== NAIP Baculoviral IAP repeat-containing protein 1, Homo sapiens [Q13075] ==

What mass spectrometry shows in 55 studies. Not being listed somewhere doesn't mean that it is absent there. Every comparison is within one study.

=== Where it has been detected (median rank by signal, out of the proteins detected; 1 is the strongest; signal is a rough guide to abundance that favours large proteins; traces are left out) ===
pleura	rank 360 of 5500 (1 study)
monocytes (Homo sapiens with Zika virus)	rank 670 of 2800 (1 study)
hCMEC/D3 cells	rank 840 of 3200 (1 study)
iPSC-derived microglia	rank 1300 of 4800 (4 studies, 300 to 2700)
monocytes	rank 1200 of 3000 (3 studies, 830 to 1700)
peripheral blood mononuclear cells	rank 1900 of 6300 (3 studies, 1200 to 4200)
macrophages	rank 1600 of 3900 (1 study)
iPSC-derived macrophages	rank 2200 of 7200 (2 studies, 1600 to 2700)
lung tumor	rank 2400 of 6800 (2 studies, 970 to 3800)
head and neck squamous cell carcinoma tumor	rank 2800 of 9200 (1 study)
monocyte-derived dendritic cells	rank 1400 of 2100 (1 study)
AML blasts	rank 2400 of 5800 (2 studies, 2100 to 2700)
circulating osteoprogenitor cells	rank 1800 of 2900 (1 study)
intermediate monocytes	rank 2300 of 4100 (1 study)
THP-1 macrophages	rank 2900 of 6300 (2 studies, 1200 to 4600)
monocyte-derived macrophages	rank 2800 of 5800 (3 studies, 800 to 3900)
microglia	rank 3300 of 7200 (1 study)
breast tumor	rank 3200 of 6700 (1 study)
lung	rank 4000 of 9800 (2 studies, 3900 to 4100)
vertebra bone marrow	rank 3000 of 5400 (1 study)
monocyte-derived mature dendritic cells (Homo sapiens with Human alphaherpesvirus 2)	rank 2600 of 3900 (1 study)
THP-1 cells (Homo sapiens with Semliki Forest virus)	rank 3000 of 4900 (1 study)
pelvis bone marrow	rank 3400 of 5500 (1 study)
peripheral blood leukemia cells	rank 3500 of 5600 (1 study)
MV4-11 cells	rank 4400 of 8100 (2 studies, 3700 to 5200)
THP-1 cells	rank 3900 of 6100 (3 studies, 3600 to 4000)
synovial membrane	rank 4200 of 7000 (1 study)
THP-1 macrophages (Homo sapiens with Vaccinia virus)	rank 4400 of 7200 (1 study)
CD34+ hematopoietic stem/progenitor cells	rank 4400 of 7000 (1 study)
pancreatic tumor	rank 4800 of 8200 (2 studies, 3600 to 6100)
Merkel cell carcinoma xenograft tumor (Homo sapiens with Mus musculus)	rank 5500 of 11000 (1 study)
MDA-MB-231 cells	rank 4500 of 6600 (1 study)
mobilized peripheral blood CD34+ cells	rank 5100 of 8300 (1 study)

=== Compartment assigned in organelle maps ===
ribosome and protein complexes	A549 cells

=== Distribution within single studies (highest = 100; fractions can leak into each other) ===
Kupffer cells 100

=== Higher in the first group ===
human Ff-I01 iPSCs differentiated into hepatocyte-like cells in 2D culture; day 13 of differentiation vs day 0 iPSCs: 2.1-fold (n=3)
human Ff-I01 iPSCs differentiated into hepatocyte-like cells in 2D culture; day 17 of differentiation vs day 0 iPSCs: 7.6-fold (n=2)
human RPE1 cells arrested in G1 with palbociclib; palbociclib 6 days vs 2 days: 1.6-fold (n=3)

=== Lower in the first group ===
adrenal gland tissue from children; adrenocortical tumour vs normal adrenal tissue: 3.4-fold (n=32)
human CHLA-10 Ewing sarcoma cells with doxycycline-inducible EWSR1-FLI1 shRNA; doxycycline-induced EWSR1-FLI1 knockdown vs untreated: 1.9-fold (n=3)
monocyte-derived myeloid cells from healthy human blood donors vs monocytes from healthy human blood donors; M1 macrophages vs monocytes: 5.9-fold (n=3)
monocyte-derived myeloid cells from healthy human blood donors vs monocytes from healthy human blood donors; M2 macrophages vs monocytes: 6.5-fold (n=3)
in vitro polarized macrophages derived from blood monocytes of healthy donors; M1 polarization (LPS + IFN-gamma) vs M2 polarization (IL-4 + IL-13): 2.8-fold (n=3)
monocyte-derived myeloid cells from healthy human blood donors; CAF-induced MDSC vs immature dendritic cells: 4.2-fold (n=3)
human RPE1 cells arrested in G1 with palbociclib; enlarged cells vs contact-inhibited cells, both in palbociclib for 6 days: 1.4-fold (n=3)

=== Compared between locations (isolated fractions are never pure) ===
Homo sapiens; low-density vs normal-density neutrophils, both from G-CSF-treated donors: 33-fold lower (n=6)